Danio rerio crp3 Pentraxin family member

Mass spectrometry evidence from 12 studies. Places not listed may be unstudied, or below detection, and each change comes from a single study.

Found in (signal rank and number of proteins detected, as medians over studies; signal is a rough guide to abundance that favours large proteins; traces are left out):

  heart atrium	#100 of 830 (1 study)
  atrium	#450 of 5300 (1 study)
  eye	#160 of 560 (1 study)
  heart	#260 of 1200 (1 study)
  liver	#560 of 5200 (1 study)
  heart ventricle	#200 of 440 (1 study)
  ventricle	#790 of 5000 (1 study)
  embryo	#700 of 3800 (3 studies, 370 to 1000)
  testis	#410 of 1100 (1 study)
  gastrointestinal tract	#870 of 1700 (1 study)
  larva	#2200 of 6000 (1 study)